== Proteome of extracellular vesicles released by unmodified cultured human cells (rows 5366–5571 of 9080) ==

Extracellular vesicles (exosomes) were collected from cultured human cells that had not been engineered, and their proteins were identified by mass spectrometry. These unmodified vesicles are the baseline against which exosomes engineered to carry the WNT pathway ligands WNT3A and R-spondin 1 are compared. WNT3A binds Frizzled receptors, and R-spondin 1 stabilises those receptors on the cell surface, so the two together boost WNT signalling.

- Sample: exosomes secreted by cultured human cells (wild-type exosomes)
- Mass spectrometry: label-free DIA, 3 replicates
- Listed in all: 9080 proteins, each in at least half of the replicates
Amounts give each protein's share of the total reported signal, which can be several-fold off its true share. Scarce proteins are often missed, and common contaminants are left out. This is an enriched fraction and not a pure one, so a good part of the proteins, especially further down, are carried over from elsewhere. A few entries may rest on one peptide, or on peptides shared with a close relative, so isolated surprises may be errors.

5366. WRAP73, WD repeat-containing protein WRAP73: 8.3 ppm, known location: cytoplasm and cytoskeleton
5367. DCAF15, DDB1- and CUL4-associated factor 15: 8.3 ppm
5368. STON2, Stonin-2: 8.3 ppm, known location: cytoplasm and membrane
5369. ESRRA, Steroid hormone receptor ERR1: 8.3 ppm, known location: nucleus and cytoplasm
5370. TMEM219, Insulin-like growth factor-binding protein 3 receptor: 8.3 ppm, known location: cell membrane
5371. GEMIN6, Gem-associated protein 6: 8.3 ppm, known location: nucleus and nucleoplasm
5372. FURIN, Furin: 8.3 ppm, known location: Golgi and cell membrane
5373. STK11, Serine/threonine-protein kinase STK11: 8.3 ppm, known location: nucleus and cytoplasm
5374. PQBP1, Polyglutamine-binding protein 1: 8.3 ppm, known location: nucleus and cytoplasmic granule
5375. HMG20A, High mobility group protein 20A: 8.3 ppm, known location: nucleus
5376. SLC11A2, Natural resistance-associated macrophage protein 2: 8.3 ppm, known location: early endosome membrane and apical cell membrane
5377. GON4L, GON-4-like protein: 8.3 ppm, known location: nucleus
5378. POLE3, DNA polymerase epsilon subunit 3: 8.3 ppm, known location: nucleus
5379. ARVCF, Splicing regulator ARVCF: 8.3 ppm, known location: cell junction and adherens junction
5380. MAPK12, Mitogen-activated protein kinase 12: 8.3 ppm, known location: cytoplasm and nucleus
5381. PPP1R16A, Protein phosphatase 1 regulatory subunit 16A: 8.3 ppm, known location: cell membrane
5382. TRAPPC2/TRAPPC2B, Trafficking protein particle complex subunit 2: 8.2 ppm, known location: cytoplasm and perinuclear region
5383. SOWAHC, Ankyrin repeat domain-containing protein SOWAHC: 8.2 ppm
5384. TRAPPC14, Trafficking protein particle complex subunit 14: 8.2 ppm, known location: cytoplasm and cytoskeleton
5385. JUN, Transcription factor Jun: 8.2 ppm, known location: nucleus
5386. RAB33B, Ras-related protein Rab-33B: 8.2 ppm, known location: Golgi and preautophagosomal structure membrane
5387. CYSTM1, Cysteine-rich and transmembrane domain-containing protein 1: 8.2 ppm, known location: membrane
5388. ZNF574, Zinc finger protein 574: 8.2 ppm, known location: nucleus
5389. RASSF2, Ras association domain-containing protein 2: 8.2 ppm, known location: nucleus and cytoplasm
5390. ARHGEF10L, Rho guanine nucleotide exchange factor 10-like protein: 8.2 ppm, known location: cytoplasm
5391. KDM8, Bifunctional peptidase and arginyl-hydroxylase JMJD5: 8.2 ppm, known location: nucleus and chromosome
5392. ICAM5, Intercellular adhesion molecule 5: 8.2 ppm, known location: membrane
5393. CNIH4, Protein cornichon homolog 4: 8.2 ppm, known location: membrane and endoplasmic reticulum
5394. RCOR1, REST corepressor 1: 8.2 ppm, known location: nucleus
5395. ZCCHC4, rRNA N(6)-adenosine-methyltransferase ZCCHC4: 8.2 ppm, known location: nucleus and nucleolus
5396. VANGL2, Vang-like protein 2: 8.2 ppm, known location: cell membrane
5397. CDC42EP1, Cdc42 effector protein 1: 8.2 ppm, known location: endomembrane system and cytoplasm
5398. PPP1R21, Protein phosphatase 1 regulatory subunit 21: 8.2 ppm, known location: early endosome
5399. ATF6, Cyclic AMP-dependent transcription factor ATF-6 alpha: 8.2 ppm, known location: endoplasmic reticulum and Golgi
5400. CYCS, Cytochrome c: 8.2 ppm, known location: mitochondrion
5401. RBM34, RNA-binding protein 34: 8.2 ppm, known location: nucleus and nucleolus
5402. GULP1, PTB domain-containing engulfment adapter protein 1: 8.2 ppm, known location: cytoplasm
5403. CTH, Cystathionine gamma-lyase: 8.2 ppm, known location: cytoplasm
5404. KLHDC10, Kelch domain-containing protein 10: 8.2 ppm, known location: nucleus and cytoplasm
5405. CDV3, Protein CDV3 homolog: 8.2 ppm, known location: cytoplasm
5406. MAD2L1BP, MAD2L1-binding protein: 8.2 ppm, known location: nucleus and cytoplasm
5407. FAAP100, Fanconi anemia core complex-associated protein 100: 8.1 ppm, known location: nucleus
5408. BORCS6, BLOC-1-related complex subunit 6: 8.1 ppm, known location: lysosome
5409. TMEM205, Transmembrane protein 205: 8.1 ppm, known location: membrane
5410. ATL1, Atlastin-1: 8.1 ppm, known location: endoplasmic reticulum and Golgi
5411. ZGPAT, Zinc finger CCCH-type with G patch domain-containing protein: 8.1 ppm, known location: nucleus
5412. PPP1R3D, Protein phosphatase 1 regulatory subunit 3D: 8.1 ppm
5413. PIK3R3, Phosphatidylinositol 3-kinase regulatory subunit gamma: 8.1 ppm
5414. RBM45, RNA-binding protein 45: 8.1 ppm, known location: cytoplasm and nucleus
5415. SLC43A1, Large neutral amino acids transporter small subunit 3: 8.1 ppm, known location: cell membrane and apical cell membrane
5416. TUBGCP5, Gamma-tubulin complex component 5: 8.1 ppm, known location: cytoplasm and cytoskeleton
5417. TMEM198, Transmembrane protein 198: 8.1 ppm, known location: membrane and cell membrane
5418. TTL, Tubulin--tyrosine ligase: 8.1 ppm
5419. C1QL1, C1q-related factor: 8.1 ppm, known location: secreted
5420. BCAN, Brevican core protein: 8.1 ppm, known location: secreted and extracellular space
5421. RTL8A, Retrotransposon Gag-like protein 8A: 8.1 ppm
5422. NDUFS1, NADH-ubiquinone oxidoreductase 75 kDa subunit, mitochondrial: 8 ppm, known location: mitochondrion
5423. TRIM39, E3 ubiquitin-protein ligase TRIM39: 8 ppm, known location: cytoplasm and cytosol
5424. CORO2A, Coronin-2A: 8 ppm
5425. PPM1B, Protein phosphatase 1B: 8 ppm, known location: cytoplasm and cytosol
5426. C4B, Complement C4-B: 8 ppm, known location: secreted and synapse
5427. TRIM5, Tripartite motif-containing protein 5: 8 ppm, known location: cytoplasm and nucleus
5428. FBLN7, Fibulin-7: 8 ppm, known location: secreted and extracellular space
5429. RAB3C, Ras-related protein Rab-3C: 8 ppm, known location: cell membrane
5430. ABITRAM, Protein Abitram: 8 ppm, known location: nucleus and cell projection
5431. STX3, Syntaxin-3: 8 ppm, known location: apical cell membrane and nucleus
5432. ATF2, Cyclic AMP-dependent transcription factor ATF-2: 8 ppm, known location: nucleus and cytoplasm
5433. ZDHHC17, Palmitoyltransferase ZDHHC17: 8 ppm, known location: Golgi and cytoplasmic vesicle membrane
5434. TSC22D2, TSC22 domain family protein 2: 8 ppm
5435. HDAC5, Histone deacetylase 5: 8 ppm, known location: nucleus and cytoplasm
5436. NBEAL2, Neurobeachin-like protein 2: 8 ppm, known location: endoplasmic reticulum
5437. NEDD4, E3 ubiquitin-protein ligase NEDD4: 8 ppm, known location: cytoplasm and nucleus
5438. ANKLE2, Ankyrin repeat and LEM domain-containing protein 2: 8 ppm, known location: endoplasmic reticulum
5439. UQCRC1, Cytochrome b-c1 complex subunit 1, mitochondrial: 8 ppm, known location: mitochondrion
5440. ACTN1, Alpha-actinin-1: 8 ppm, known location: cytoplasm and cytoskeleton
5441. TOGARAM2, TOG array regulator of axonemal microtubules protein 2: 8 ppm
5442. EPHA3, Ephrin type-A receptor 3: 7.9 ppm, known location: cell membrane and secreted
5443. TLNRD1, Talin rod domain-containing protein 1: 7.9 ppm
5444. CMTR2, Cap-specific mRNA (nucleoside-2'-O-)-methyltransferase 2: 7.9 ppm, known location: nucleus and cytoplasm
5445. ACD, Adrenocortical dysplasia protein homolog: 7.9 ppm, known location: nucleus and chromosome
5446. MTCL1, Microtubule cross-linking factor 1: 7.9 ppm, known location: lateral cell membrane and apical cell membrane
5447. DNAH5, Dynein axonemal heavy chain 5: 7.9 ppm, known location: cytoplasm and cytoskeleton
5448. SLC7A2, Cationic amino acid transporter 2: 7.9 ppm, known location: cell membrane
5449. PEAK1, Inactive tyrosine-protein kinase PEAK1: 7.9 ppm, known location: cytoplasm and cytoskeleton
5450. EMC2, ER membrane protein complex subunit 2: 7.9 ppm, known location: endoplasmic reticulum
5451. DZIP3, E3 ubiquitin-protein ligase DZIP3: 7.9 ppm, known location: cytoplasm
5452. GNG2, Guanine nucleotide-binding protein G(I)/G(S)/G(O) subunit gamma-2: 7.9 ppm, known location: cell membrane
5453. TNK2, Activated CDC42 kinase 1: 7.9 ppm, known location: cell membrane and nucleus
5454. ABHD14B, Putative protein-lysine deacylase ABHD14B: 7.9 ppm, known location: cytoplasm and nucleus
5455. INPP5B, Type II inositol 1,4,5-trisphosphate 5-phosphatase: 7.9 ppm, known location: cytoplasm and cytosol
5456. ARMH4, Armadillo-like helical domain-containing protein 4: 7.9 ppm, known location: membrane
5457. PAK1IP1, p21-activated protein kinase-interacting protein 1: 7.9 ppm, known location: nucleus and nucleolus
5458. ANXA1, Annexin A1: 7.9 ppm, known location: nucleus and cytoplasm
5459. ABTB2, Ankyrin repeat and BTB/POZ domain-containing protein 2: 7.9 ppm
5460. TGFBR1, TGF-beta receptor type-1: 7.9 ppm, known location: cell membrane and cell junction
5461. ZNF687, Zinc finger protein 687: 7.9 ppm, known location: cytoplasm and nucleus
5462. SLC25A13, Electrogenic aspartate/glutamate antiporter SLC25A13, mitochondrial: 7.9 ppm, known location: mitochondrion
5463. BOD1, Biorientation of chromosomes in cell division protein 1: 7.9 ppm, known location: cytoplasm and cytoskeleton
5464. SF3B4, Splicing factor 3B subunit 4: 7.9 ppm, known location: nucleus
5465. MMP17, Matrix metalloproteinase-17: 7.9 ppm, known location: cell membrane and secreted
5466. MBNL1, Muscleblind-like protein 1: 7.8 ppm, known location: nucleus and cytoplasm
5467. TGM2, Protein-glutamine gamma-glutamyltransferase 2: 7.8 ppm, known location: cytoplasm and cytosol
5468. ZC3H8, Zinc finger CCCH domain-containing protein 8: 7.8 ppm, known location: nucleus
5469. CSNK1G2, Casein kinase I isoform gamma-2: 7.8 ppm, known location: cytoplasm and cell cortex
5470. BRPF3, Bromodomain and PHD finger-containing protein 3: 7.8 ppm, known location: nucleus
5471. NLGN1, Neuroligin-1: 7.8 ppm, known location: cell membrane and postsynaptic density
5472. ARL5B, ADP-ribosylation factor-like protein 5B: 7.8 ppm
5473. COL21A1, Collagen alpha-1(XXI) chain: 7.8 ppm, known location: secreted and extracellular space
5474. RFLNB, Refilin-B: 7.8 ppm, known location: cytoplasm and cytoskeleton
5475. TAF6, Transcription initiation factor TFIID subunit 6: 7.8 ppm, known location: nucleus
5476. RBM5, RNA-binding protein 5: 7.8 ppm, known location: nucleus
5477. TMA16, Translation machinery-associated protein 16: 7.8 ppm, known location: nucleus
5478. NETO2, Neuropilin and tolloid-like protein 2: 7.8 ppm, known location: membrane
5479. ABHD17B, Alpha/beta hydrolase domain-containing protein 17B: 7.8 ppm, known location: cell membrane and recycling endosome membrane
5480. LRRC28, Leucine-rich repeat-containing protein 28: 7.8 ppm
5481. PPIP5K1, Inositol hexakisphosphate and diphosphoinositol-pentakisphosphate kinase 1: 7.8 ppm, known location: cytoplasm and cytosol
5482. CHD9, Chromodomain-helicase-DNA-binding protein 9: 7.8 ppm, known location: cytoplasm and nucleus
5483. SNRK, SNF-related serine/threonine-protein kinase: 7.7 ppm, known location: nucleus
5484. PDS5B, Sister chromatid cohesion protein PDS5 homolog B: 7.7 ppm, known location: nucleus
5485. CHMP7, Charged multivesicular body protein 7: 7.7 ppm, known location: cytoplasm and nucleus
5486. CYB5A, Cytochrome b5: 7.7 ppm, known location: endoplasmic reticulum and microsome membrane
5487. ADPRS, ADP-ribosylhydrolase ARH3: 7.7 ppm, known location: nucleus and cytoplasm
5488. ZNF136, Zinc finger protein 136: 7.7 ppm, known location: nucleus
5489. PRKCZ, Protein kinase C zeta type: 7.7 ppm, known location: cytoplasm and endosome
5490. SFT2D2, Vesicle transport protein SFT2B: 7.7 ppm, known location: membrane
5491. ASL, Argininosuccinate lyase: 7.7 ppm
5492. PRP4K, Serine/threonine-protein kinase PRP4 homolog: 7.7 ppm, known location: nucleus and chromosome
5493. PITPNM1, Membrane-associated phosphatidylinositol transfer protein 1: 7.7 ppm, known location: cytoplasm and Golgi
5494. NDUFAF3, NADH dehydrogenase [ubiquinone] 1 alpha subcomplex assembly factor 3: 7.7 ppm, known location: nucleus and mitochondrion
5495. EYA4, Protein phosphatase EYA4: 7.7 ppm, known location: cytoplasm and nucleus
5496. EMP3, Epithelial membrane protein 3: 7.7 ppm, known location: membrane
5497. CD82, CD82 antigen: 7.7 ppm, known location: cell membrane and cytoplasmic vesicle
5498. ORC6, Origin recognition complex subunit 6: 7.7 ppm, known location: nucleus
5499. C1orf198, Uncharacterized protein C1orf198: 7.7 ppm, known location: cytoplasm
5500. ABHD13, Protein ABHD13: 7.7 ppm, known location: membrane
5501. EPB41L4B, Band 4.1-like protein 4B: 7.7 ppm, known location: cytoplasm and cell junction
5502. SDHA, Succinate dehydrogenase [ubiquinone] flavoprotein subunit, mitochondrial: 7.7 ppm, known location: mitochondrion
5503. TRHDE, Thyrotropin-releasing hormone-degrading ectoenzyme: 7.6 ppm, known location: membrane
5504. SBF2, Myotubularin-related protein 13: 7.6 ppm, known location: cytoplasm and perinuclear region
5505. NOL10, Nucleolar protein 10: 7.6 ppm, known location: nucleus and nucleolus
5506. VANGL1, Vang-like protein 1: 7.6 ppm, known location: cell membrane
5507. YIPF6, Protein YIPF6: 7.6 ppm, known location: Golgi
5508. FAM135A, Protein FAM135A: 7.6 ppm
5509. SPOUT1, 28S rRNA (uridine-N(3))-methyltransferase: 7.6 ppm, known location: cytoplasm and cytoskeleton
5510. PTPN1, Tyrosine-protein phosphatase non-receptor type 1: 7.6 ppm, known location: endoplasmic reticulum
5511. PLCXD1, PI-PLC X domain-containing protein 1: 7.6 ppm, known location: cytoplasm
5512. SEMA4B, Semaphorin-4B: 7.6 ppm, known location: membrane
5513. ATP1A2, Sodium/potassium-transporting ATPase subunit alpha-2: 7.6 ppm, known location: membrane and cell membrane
5514. EP400P1, Putative EP400-like protein: 7.6 ppm
5515. QSER1, Glutamine and serine-rich protein 1: 7.6 ppm, known location: chromosome
5516. ADAMTS5, A disintegrin and metalloproteinase with thrombospondin motifs 5: 7.6 ppm, known location: secreted and extracellular space
5517. PLIN3, Perilipin-3: 7.6 ppm, known location: lipid droplet and endosome membrane
5518. RING1, E3 ubiquitin-protein ligase RING1: 7.6 ppm, known location: nucleus
5519. RAD51, DNA repair protein RAD51 homolog 1: 7.6 ppm, known location: nucleus and cytoplasm
5520. CEP41, Centrosomal protein of 41 kDa: 7.6 ppm, known location: cytoplasm and cytoskeleton
5521. NCOA7, Nuclear receptor coactivator 7: 7.6 ppm, known location: nucleus
5522. ZBTB8OS, Protein archease: 7.6 ppm
5523. RLIG1, RNA ligase 1: 7.6 ppm
5524. HPS4, BLOC-3 complex member HPS4: 7.6 ppm
5525. GTF2E1, General transcription factor IIE subunit 1: 7.6 ppm, known location: nucleus
5526. MED31, Mediator of RNA polymerase II transcription subunit 31: 7.6 ppm, known location: nucleus
5527. SPOCD1, SPOC domain-containing protein 1: 7.6 ppm, known location: nucleus and chromosome
5528. HSPB8, Heat shock protein beta-8: 7.6 ppm, known location: cytoplasm and nucleus
5529. POMGNT1, Protein O-linked-mannose beta-1,2-N-acetylglucosaminyltransferase 1: 7.6 ppm, known location: Golgi
5530. UBXN4, UBX domain-containing protein 4: 7.6 ppm, known location: endoplasmic reticulum and nucleus
5531. NEK6, Serine/threonine-protein kinase Nek6: 7.5 ppm, known location: cytoplasm and nucleus
5532. MARVELD2, MARVEL domain-containing protein 2: 7.5 ppm, known location: cell membrane and cell junction
5533. TRIR, Telomerase RNA component interacting RNase: 7.5 ppm
5534. SLC6A15, Sodium-dependent neutral amino acid transporter B(0)AT2: 7.5 ppm, known location: membrane
5535. STXBP5, Syntaxin-binding protein 5: 7.5 ppm, known location: cytoplasm and cell membrane
5536. ZNF419, Zinc finger protein 419: 7.5 ppm, known location: nucleus
5537. AK2, Adenylate kinase 2, mitochondrial: 7.5 ppm, known location: mitochondrion
5538. RFC1, Replication factor C subunit 1: 7.5 ppm, known location: nucleus
5539. HYKK, Hydroxylysine kinase: 7.5 ppm, known location: cytoplasm
5540. AP4E1, AP-4 complex subunit epsilon-1: 7.5 ppm, known location: Golgi
5541. ATE1, Arginyl-tRNA--protein transferase 1: 7.5 ppm, known location: nucleus and cytoplasm
5542. PTTG1IP, Pituitary tumor-transforming gene 1 protein-interacting protein: 7.5 ppm, known location: membrane and cytoplasm
5543. PFKFB3, 6-phosphofructo-2-kinase/fructose-2,6-bisphosphatase 3: 7.5 ppm
5544. MAU2, MAU2 chromatid cohesion factor homolog: 7.5 ppm, known location: nucleus and nucleoplasm
5545. GSTM4, Glutathione S-transferase Mu 4: 7.5 ppm, known location: cytoplasm
5546. RNF7, RING-box protein 2: 7.5 ppm, known location: cytoplasm and nucleus
5547. PANK3, Pantothenate kinase 3: 7.5 ppm, known location: cytoplasm
5548. MANEA, Glycoprotein endo-alpha-1,2-mannosidase: 7.5 ppm, known location: Golgi
5549. GUCY1A1, Guanylate cyclase soluble subunit alpha-1: 7.5 ppm, known location: cytoplasm
5550. BORCS5, BLOC-1-related complex subunit 5: 7.5 ppm, known location: lysosome
5551. GASK1B, Golgi-associated kinase 1B: 7.5 ppm, known location: Golgi
5552. DIABLO, Diablo IAP-binding mitochondrial protein: 7.5 ppm, known location: mitochondrion and cytoplasm
5553. PPIL3, Peptidyl-prolyl cis-trans isomerase-like 3: 7.4 ppm
5554. NDUFB10, NADH dehydrogenase [ubiquinone] 1 beta subcomplex subunit 10: 7.4 ppm, known location: mitochondrion
5555. PRRT4, Proline-rich transmembrane protein 4: 7.4 ppm, known location: membrane
5556. TNFSF12, Tumor necrosis factor ligand superfamily member 12: 7.4 ppm, known location: cell membrane and secreted
5557. CCNC, Cyclin-C: 7.4 ppm, known location: nucleus
5558. FKBP10, Peptidyl-prolyl cis-trans isomerase FKBP10: 7.4 ppm, known location: endoplasmic reticulum
5559. NKIRAS1, NF-kappa-B inhibitor-interacting Ras-like protein 1: 7.4 ppm, known location: cytoplasm
5560. TRMT13, tRNA:m(4)X modification enzyme TRM13 homolog: 7.4 ppm
5561. EVI5L, EVI5-like protein: 7.4 ppm
5562. WEE1, Wee1-like protein kinase: 7.4 ppm, known location: nucleus
5563. SRSF6, Serine/arginine-rich splicing factor 6: 7.4 ppm, known location: nucleus
5564. FBXO21, F-box only protein 21: 7.4 ppm
5565. TSC22D3, TSC22 domain family protein 3: 7.4 ppm, known location: cytoplasm and nucleus
5566. FKTN, Ribitol-5-phosphate transferase FKTN: 7.4 ppm, known location: Golgi and cytoplasm
5567. RCAN1, Calcipressin-1: 7.4 ppm
5568. VSNL1, Visinin-like protein 1: 7.4 ppm
5569. ZNF142, Zinc finger protein 142: 7.4 ppm, known location: nucleus
5570. TSKU, Tsukushi: 7.4 ppm, known location: secreted
5571. PRAME, Melanoma antigen preferentially expressed in tumors: 7.4 ppm, known location: nucleus and chromosome